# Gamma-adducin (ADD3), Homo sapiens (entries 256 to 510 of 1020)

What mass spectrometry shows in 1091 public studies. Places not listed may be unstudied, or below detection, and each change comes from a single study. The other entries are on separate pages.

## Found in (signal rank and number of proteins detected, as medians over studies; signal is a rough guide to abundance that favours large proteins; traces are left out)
blood  #1200 of 3400 (1 study)
CaOV3 cells  #1500 of 5000 (1 study)
left atrial appendage  #970 of 2200 (1 study)
293T cells (Homo sapiens with Severe acute respiratory syndrome coronavirus 2)  #1800 of 7600 (1 study)
infrarenal aorta  #1000 of 2300 (1 study)
gingival fibroblasts (Homo sapiens with Human alphaherpesvirus 1)  #1500 of 5200 (1 study)
bone marrow stromal cells  #1100 of 2800 (2 studies, 820 to 1400)
spleen  #1200 of 3200 (1 study)
AC16 cells  #1700 of 6500 (2 studies)
A673 cells  #1600 of 5900 (2 studies, 1300 to 2000)
induced pluripotent stem cells  #1800 of 7300 (15 studies, middle half 1700 to 2400)
bone marrow mesenchymal progenitor cells  #1300 of 3500 (1 study)
SW1710 cells  #1100 of 2500 (1 study)
A-498 cells  #1900 of 7400 (1 study)
DLD-1 cells  #1400 of 4200 (8 studies, middle half 960 to 2100)
ascending colon  #1000 of 2300 (1 study)
pancreatic neuroendocrine neoplasm  #1800 of 7000 (1 study)
naive B cells  #1200 of 3300 (2 studies, 850 to 1600)
pancreas  #1300 of 3600 (6 studies, 820 to 1600)
dermal lymphatic endothelial cells  #1500 of 4600 (1 study)
iPSC-derived cardiac cells  #1800 of 6800 (1 study)
KM12SM cells  #1800 of 6700 (1 study)
cholangiocytes  #1900 of 7500 (1 study)
colorectal tumor  #1400 of 4000 (5 studies, 1100 to 2900)
SKOV3-IP1 cells  #1700 of 6300 (1 study)
KGN cells  #1400 of 4100 (3 studies, 1300 to 1900)
GSC456 glioblastoma stem cells  #1900 of 7000 (1 study)
pericytes (Homo sapiens with Human immunodeficiency virus 1 with Severe acute respiratory syndrome coronavirus 2)  #1800 of 6500 (1 study)
olfactory mucosa  #1300 of 3300 (1 study)
mobilized peripheral blood CD34+ cells  #2000 of 8300 (1 study)
Hs 578T cells  #1700 of 5600 (2 studies, 470 to 2900)
differentiated SH-SY5Y cells  #820 of 1300 (1 study)
left ventricle  #1600 of 5000 (5 studies, 1300 to 2200)
pericytes (Homo sapiens with Severe acute respiratory syndrome coronavirus 2)  #1800 of 6500 (1 study)
HK-2 cells  #1500 of 4600 (2 studies, 1400 to 1700)
ovarian tumor  #2000 of 7300 (3 studies, 1400 to 2800)
Huh7 cells (Homo sapiens with MERS coronavirus)  #1900 of 6900 (1 study)
podocytes  #1200 of 2700 (2 studies, 940 to 1400)
tonsil  #1600 of 5000 (1 study)
bone marrow stromal stem cells  #1400 of 3700 (1 study)
exocrine pancreas parenchyma  #1100 of 2500 (1 study)
melanoma tumor  #1200 of 2700 (1 study)
internal thoracic artery endothelial cells  #1300 of 3000 (1 study)
T-REx-293 cells  #2000 of 7100 (2 studies, 1800 to 2100)
1321N1 cells  #2400 of 11000 (1 study)
HT-29 cells  #2000 of 7500 (5 studies, 1700 to 2700)
1411H cells  #1100 of 2100 (1 study)
osteosarcoma cells  #2000 of 7100 (1 study)
bronchial epithelial cells  #1400 of 3700 (1 study)
SK-MEL-28 cells  #2400 of 11000 (1 study)
prostate  #1600 of 4700 (2 studies, 1400 to 1800)
frontal lobe  #1300 of 3000 (1 study)
leukemic stem/progenitor cells  #2100 of 7800 (1 study)
HD-MB03 cells  #1600 of 4300 (2 studies, 1400 to 1700)
SH-SY5Y cells  #2000 of 7500 (13 studies, middle half 1900 to 3300)
epithelium overlying fibroblastic foci  #1200 of 2500 (1 study)
adrenal medulla  #1200 of 2400 (1 study)
iPS cells  #1500 of 3800 (4 studies, 1300 to 2200)
Flp-In 293 cells  #2100 of 7700 (1 study)
olfactory neuroepithelial cells  #1300 of 2900 (1 study)
organotypic epidermis  #2000 of 6700 (1 study)
HepaRG cells  #1200 of 2400 (1 study)
NB4 cells  #1700 of 4900 (2 studies, 820 to 2500)
bone marrow plasma cells  #1600 of 4400 (2 studies, 1400 to 1700)
Burkitt lymphoma tumor  #1700 of 4900 (1 study)
RD cells  #2100 of 7700 (2 studies, 2000 to 2300)
skin-derived mast cells  #1500 of 4100 (1 study)
HFE145 cells  #1200 of 2400 (1 study)
COR-L24 cells  #2300 of 8500 (1 study)
hTERT RPE-1 cells  #2200 of 7800 (2 studies, 2100 to 2200)
induced regulatory T cells  #1400 of 3500 (1 study)
brain organoids (Homo sapiens with Oropouche virus)  #1800 of 5200 (1 study)
Ishikawa cells  #1800 of 5400 (2 studies, 1300 to 2300)
HEK293 Flp-In cells  #2300 of 8400 (1 study)
colon submucosa/wall  #1400 of 3000 (1 study)
LS174T cells  #1900 of 6000 (1 study)
RPTEC/TERT1 cells  #1400 of 3300 (2 studies, 1300 to 1600)
DKFZ-BT66 cells  #1900 of 5700 (1 study)
skull  #1600 of 4200 (2 studies, 1000 to 2300)
iPSC-derived neurons  #2100 of 6900 (5 studies, 1500 to 4200)
BJ-5ta cells  #2000 of 6400 (1 study)
SCC13 cells  #1700 of 4400 (1 study)
pancreatic stroma  #1100 of 2000 (1 study)
skin organoid epidermis  #2100 of 7100 (1 study)
OPM-2 cells  #2300 of 8100 (1 study)
Capan-2 cells  #1300 of 2400 (3 studies, 1200 to 1500)
MOLT-16 cells  #1500 of 3400 (1 study)
lung alveoli  #1100 of 1700 (1 study)
WI-38 cells  #1300 of 2500 (1 study)
bile duct  #1800 of 4600 (1 study)
mammary epithelial and breast cancer cell lines  #1700 of 4300 (1 study)
HFF-1 cells  #1900 of 5400 (3 studies, 1400 to 2700)
Mono-Mac-6 cells  #2000 of 6000 (1 study)
gastric tumor tissue immune cells  #1100 of 1600 (1 study)
SW480 cells  #2300 of 7400 (6 studies, 1500 to 4100)
HEK293 cells  #2100 of 6500 (40 studies, middle half 1800 to 2400)
MNT-1 cells  #2000 of 5800 (2 studies, 1500 to 2500)
stem cell-derived cerebral organoids  #2000 of 5600 (1 study)
breast tumor  #1700 of 4100 (5 studies, 1300 to 2100)
U2OS cells  #1900 of 5200 (18 studies, middle half 1700 to 2100)
subcutaneous adipose tissue  #1700 of 3900 (3 studies, 1400 to 2400)
trophectoderm-like cells  #2500 of 8600 (1 study)
lymph node  #1200 of 2000 (1 study)
ventricular zone  #1400 of 2600 (1 study)
seminal vesicle  #1100 of 1800 (1 study)
astrocytes (Homo sapiens with Human immunodeficiency virus 1 with Severe acute respiratory syndrome coronavirus 2)  #2000 of 5600 (1 study)
lung airway cells  #1000 of 1500 (1 study)
A1847 cells  #1800 of 4400 (1 study)
glioblastoma cells  #1600 of 3600 (7 studies, 340 to 4800)
A375R cells  #2000 of 5600 (1 study)
pleura  #2000 of 5500 (1 study)
nasal epithelium ALI culture  #1800 of 4300 (1 study)
nasal epithelium ALI culture (Homo sapiens with Severe acute respiratory syndrome coronavirus 2)  #1800 of 4300 (1 study)
mural thrombus  #1100 of 1700 (1 study)
BT40 cells  #1800 of 4600 (1 study)
VCaP cells  #2200 of 6300 (2 studies)
occipital artery  #1800 of 4200 (1 study)
SW620 cells  #2200 of 6700 (4 studies, 2100 to 3400)
iPSC-derived cortical neurons  #2000 of 5500 (2 studies, 1700 to 2400)
ARPE-19 cells  #2200 of 6600 (2 studies, 1900 to 2500)
neural progenitor cells  #2400 of 7300 (3 studies, 2300 to 2600)
Calu-3 cells  #2400 of 7400 (2 studies, 1600 to 3200)
LNCaP cells  #2200 of 6000 (5 studies, 1100 to 3700)
Huh-7 Lunet cells  #1400 of 2700 (1 study)
peripheral blood leukemia cells  #2100 of 5600 (3 studies, 1900 to 2200)
endothelial cells  #1800 of 4300 (1 study)
jejunal enterocytes  #2200 of 6200 (1 study)
HUVEC  #2400 of 7500 (4 studies, 1100 to 2900)
GAMG cells  #2300 of 7000 (2 studies, 2100 to 2600)
low-grade serous ovarian cancer cells  #1600 of 3400 (1 study)
HepG2 cells  #2200 of 6000 (20 studies, middle half 1800 to 2500)
Jurkat cells  #2300 of 6500 (13 studies, middle half 1500 to 3400)
MM6 cells  #2200 of 5900 (1 study)
N/TERT-1 keratinocytes  #2400 of 6900 (1 study)
RT-112 cells  #1400 of 2600 (1 study)
Huh1 cells  #2200 of 5900 (2 studies, 2100 to 2200)
EGI-1 cells  #2200 of 5800 (1 study)
astrocytes  #2100 of 5600 (1 study)
carotid atherosclerotic plaque  #1900 of 4400 (1 study)
oral squamous cell carcinoma  #1900 of 4600 (1 study)
H9 embryonic stem cells  #2000 of 4600 (1 study)
pelvis  #2100 of 5400 (1 study)
cancer-associated fibroblasts  #2400 of 6700 (2 studies, 520 to 4300)
A431 cells  #2600 of 8000 (2 studies, 2400 to 2800)
T2 cells  #2000 of 4700 (1 study)
DAOY cells  #2400 of 7000 (1 study)
LNCaP AI cells  #2400 of 6700 (1 study)
Merkel cell carcinoma xenograft tumor (Homo sapiens with Mus musculus)  #3000 of 11000 (1 study)
giant cell tumor of bone cells  #2500 of 7000 (1 study)
peripheral blood AML blasts  #2200 of 5500 (1 study)
induced neurons  #2400 of 6700 (4 studies, 1500 to 3100)
astrocytes (Homo sapiens with Severe acute respiratory syndrome coronavirus 2)  #2200 of 5600 (1 study)
ovarian clear cell carcinoma cells  #2300 of 6100 (1 study)
peripheral blood leukocytes  #1900 of 4100 (1 study)
MM.1S cells  #2400 of 6400 (6 studies, 1800 to 3100)
HFF-1 cells (Homo sapiens with Human betaherpesvirus 5)  #2100 of 5100 (1 study)
SaOS-2 cells  #2200 of 5400 (2 studies, 1700 to 2700)
SK-OV-3 cells  #2100 of 4800 (3 studies, 1600 to 2200)
SEM cells  #2700 of 8100 (1 study)
HPAF-II cells  #1600 of 2700 (3 studies, 1300 to 1800)
LM2 cells  #2600 of 7400 (1 study)
HAP1 cells  #2500 of 7100 (10 studies, middle half 2000 to 2700)
iPSC-derived cardiomyocyte differentiation culture  #2000 of 4400 (1 study)
EA.hy926 cells  #2700 of 7900 (2 studies, 2500 to 2900)
RMG-1 cells  #1500 of 2500 (1 study)
OVCAR-8 cells  #2400 of 6300 (2 studies, 1700 to 3200)
luminal progenitor cells  #2300 of 5800 (1 study)
HEK293T cells  #2300 of 5800 (34 studies, middle half 2000 to 2800)
MO3.13 cells  #1400 of 2000 (1 study)
sputum  #1600 of 2600 (1 study)
skeletal muscle  #1700 of 3100 (4 studies, 1300 to 2600)
liver spheroids  #2400 of 5900 (1 study)
NB1 cells  #2800 of 8300 (2 studies, 2800 to 2900)
skull bone marrow  #2100 of 4300 (1 study)
OVCAR-3 cells  #2900 of 8700 (2 studies, 2700 to 3100)
LOUCY cells  #1900 of 3600 (1 study)
H4 cells  #2200 of 5100 (1 study)
pancreatic ductal adenocarcinoma xenograft (Homo sapiens with Mus musculus)  #1700 of 2800 (1 study)
HEK293A cells  #2100 of 4400 (1 study)
AML cells  #2400 of 5800 (4 studies, 1400 to 3700)
A375 cells  #2400 of 5900 (12 studies, middle half 1900 to 2500)
KARPAS-45 cells  #1800 of 3400 (1 study)
pancreatic islets  #2100 of 4700 (3 studies, 1700 to 3000)
Hep3B2.1-7 cells  #2500 of 6600 (1 study)
T-ALL cells  #2700 of 7500 (1 study)
iPSC-derived neuronal cells  #2700 of 7600 (1 study)
vertebra  #2400 of 5700 (1 study)
HMEC-1 cells  #1800 of 3300 (1 study)
adipocytes  #2000 of 3700 (2 studies, 1600 to 2300)
embryoid bodies  #2700 of 7200 (1 study)
left ventricle myocardium  #1700 of 2700 (2 studies, 1600 to 1800)
paraganglioma  #1900 of 3500 (1 study)
liver  #2200 of 4800 (17 studies, middle half 1800 to 2800)
AC16 cells (Homo sapiens with Severe acute respiratory syndrome coronavirus 2)  #2100 of 4400 (1 study)
P12-ICHIKAWA cells  #1900 of 3300 (1 study)
teratoma  #1900 of 3400 (1 study)
ME-1 cells  #2500 of 5800 (1 study)
femoral artery  #2000 of 3600 (1 study)
Ewing sarcoma xenograft tumors (Homo sapiens with Mus musculus)  #2400 of 5600 (1 study)
LPS141 cells  #2900 of 8200 (1 study)
HK-2 cells (Homo sapiens with Severe acute respiratory syndrome coronavirus 2)  #2100 of 4300 (1 study)
GP2d cells  #2600 of 6200 (1 study)
SNU-423 cells  #2700 of 6600 (1 study)
AGS cells  #2400 of 5300 (3 studies, 1700 to 2800)
HPNE cells  #2300 of 4900 (1 study)
A549-ACE2 cells  #2500 of 5700 (2 studies, 2200 to 2800)
EBC-1 cells  #2800 of 7100 (1 study)
placental villi  #1900 of 3200 (1 study)
A2780 cells  #2800 of 7300 (3 studies, 2600 to 3500)
PNT1A cells  #2400 of 5300 (1 study)
ovarian carcinoma  #2200 of 4400 (1 study)
Panc-1 cells  #2700 of 6800 (4 studies, 1400 to 4800)
Kasumi-1 cells  #2400 of 5000 (2 studies, 1900 to 2800)
HepAD38 cells  #2200 of 4400 (1 study)
urothelial tumoroids  #2100 of 3800 (1 study)
NALM-6 cells  #3000 of 8100 (1 study)
proximal tubular epithelial cells  #2700 of 6400 (1 study)
iPSC-derived macrophages  #3200 of 9100 (1 study)
TEX cells  #2700 of 6800 (1 study)
cultured adipocytes  #2600 of 6000 (1 study)
skeletal muscle fibers  #1700 of 2400 (1 study)
cortical plate  #1700 of 2600 (1 study)
IGROV1 cells  #2400 of 5200 (1 study)
MOLT-4 cells  #2600 of 6100 (1 study)
Caki-1 cells  #2000 of 3400 (1 study)
HL-60 cells  #2500 of 5500 (2 studies, 1400 to 3600)
MDA-MB-231 cells  #2600 of 5800 (20 studies, middle half 2100 to 2900)
MOLM-13 cells  #2900 of 7600 (2 studies, 2700 to 3200)
MelJuSo cells  #2400 of 5000 (2 studies, 2100 to 2700)
NCI-H838 cells  #1900 of 3100 (1 study)
SK-MEL-2 cells  #3000 of 8000 (1 study)
adipose-derived stem cells  #1900 of 3100 (1 study)
myoblasts (Homo sapiens with Zika virus)  #2000 of 3300 (1 study)
C3A cells  #2000 of 3400 (1 study)
SK-MEL-239 cells  #2300 of 4700 (1 study)
rectal cancer  #2200 of 4000 (1 study)
interventricular septum  #2500 of 5400 (1 study)
3D bone model  #2000 of 3300 (1 study)
RPE1 cells  #2500 of 5100 (2 studies, 2400 to 2500)
OE19 cells  #2000 of 3200 (1 study)
CD8+ T cell clones  #1800 of 2800 (1 study)
telencephalic organoids  #2600 of 5900 (1 study)
granulosa cells  #2300 of 4600 (3 studies, 2300 to 2400)
K562 cells  #2900 of 6900 (19 studies, middle half 2300 to 3200)
lymphoma cell lines  #3300 of 9100 (1 study)
BE(2)-C cells  #3000 of 7400 (1 study)
endothelial colony forming cells  #3200 of 8300 (1 study)
brain microvascular endothelial cells  #2500 of 5100 (4 studies, 2000 to 3600)
HT-1080 cells  #3200 of 8500 (2 studies, 2400 to 4100)
MEG-01 cells  #3000 of 7300 (2 studies, 1600 to 4300)
MDA-MB-468 cells  #2900 of 6700 (3 studies, 2200 to 4000)
SK-N-BE(2) cells  #2800 of 6600 (2 studies, 2200 to 3500)
D283 Med cells  #3400 of 9600 (1 study)
RS4;11 cells  #2700 of 5800 (1 study)
Caki-2 cells  #2000 of 3300 (1 study)